# Bos taurus HBA (Hemoglobin subunit alpha)

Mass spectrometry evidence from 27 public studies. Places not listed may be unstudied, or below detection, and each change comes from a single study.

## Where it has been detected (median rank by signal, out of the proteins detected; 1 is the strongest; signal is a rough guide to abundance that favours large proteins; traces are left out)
* corpus luteum	rank 3 of 1700 (1 study)
* anterior pituitary	rank 8 of 3800 (1 study)
* testis	rank 11 of 4400 (1 study)
* rumen wall	rank 6 of 560 (1 study)
* kidney	rank 23 of 5200 (1 study)
* foodcrust	rank 5 of 230 (1 study)
* liver	rank 9 of 720 (1 study)
* blood serum	rank 7 of 400 (1 study)
* submandibular gland	rank 76 of 3100 (1 study)
* skeletal muscle	rank 40 of 580 (2 studies, 29 to 52)
* embryo	rank 70 of 1700 (1 study)
* longissimus thoracis muscle	rank 42 of 600 (1 study)
* long bone	rank 20 of 90 (1 study)
* blood plasma	rank 53 of 220 (2 studies, 42 to 64)
* rumen epithelium	rank 260 of 3000 (1 study)
* milk (Bos mutus with Bos taurus)	rank 150 of 410 (1 study)
* milk	rank 190 of 410 (1 study)
* kefir (microbial community with Bos taurus)	rank 250 of 390 (1 study)
* cottage cheese (microbial community with Bos taurus)	rank 370 of 700 (1 study)
* milk somatic cells	rank 690 of 1500 (1 study)
* Brie cheese (microbial community with Bos taurus)	rank 660 of 1400 (1 study)

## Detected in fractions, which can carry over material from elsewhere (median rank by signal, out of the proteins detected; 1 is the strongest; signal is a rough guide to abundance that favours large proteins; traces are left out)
* blood serum, filter-retained particles	rank 2 of 1100 (1 study)
* bone, hydroxylamine extract	rank 7 of 410 (1 study)
* ovarian medulla, decellularized extracellular matrix	rank 18 of 2200 (1 study)
* bone, guanidine HCl extract	rank 11 of 620 (1 study)
* endometrium, decellularized extracellular matrix	rank 20 of 1900 (1 study)
* oviduct, decellularized extracellular matrix	rank 27 of 2500 (1 study)
* ovarian cortex, decellularized extracellular matrix	rank 30 of 1900 (1 study)
* liver, membranes	rank 27 of 1000 (1 study)
* bone, hydroxylamine extract of residue	rank 16 of 290 (1 study)
* fetal bovine serum, small extracellular vesicles	rank 59 of 800 (1 study)
* heart, mitochondria	rank 160 of 3500 (1 study)
* retinal rod outer segment discs, membranes	rank 72 of 380 (1 study)
* uterine fluid, extracellular vesicles	rank 260 of 1200 (1 study)

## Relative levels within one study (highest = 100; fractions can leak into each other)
* ovarian medulla decellularized extracellular matrix 100, oviduct decellularized extracellular matrix 59, ovarian cortex decellularized extracellular matrix 57, endometrium decellularized extracellular matrix 43

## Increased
* heat inactivation after EV depletion vs no heat inactivation, in small extracellular vesicles isolated by ultracentrifugation from foetal bovine serum: 2.4x (n=3)

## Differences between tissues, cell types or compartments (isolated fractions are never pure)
* ovarian cortex vs ovarian medulla, in Bos taurus decellularized extracellular matrix: 1.7x lower (n=10)